## Serine/threonine-protein phosphatase 2A 56 kDa regulatory subunit (PPP2R5C) in Sus scrofa [A0A287A9P4]

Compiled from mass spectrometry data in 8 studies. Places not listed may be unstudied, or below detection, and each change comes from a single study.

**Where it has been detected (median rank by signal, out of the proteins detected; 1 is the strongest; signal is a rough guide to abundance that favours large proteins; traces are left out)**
  left atrium; no. 1200 of 5200 (1 study)
  cerebral cortex; no. 1200 of 4600 (1 study)
  right ventricle; no. 1300 of 5000 (1 study)
  right atrium; no. 1500 of 5200 (1 study)
  proximal colon; no. 1300 of 3500 (1 study)
  granulosa cells; no. 1400 of 4300 (1 study)
  caudate nucleus; no. 1600 of 5100 (1 study)
  stomach pylorus; no. 1200 of 3000 (1 study)
  left ventricle; no. 1600 of 5000 (1 study)
  stomach fundus; no. 1300 of 2400 (1 study)
  pancreatic ductal organoids; no. 3000 of 8300 (1 study)
  pancreas; no. 2600 of 6000 (1 study)
  peripheral blood mononuclear cells; no. 1900 of 2800 (1 study)
  lung; no. 3600 of 6100 (1 study)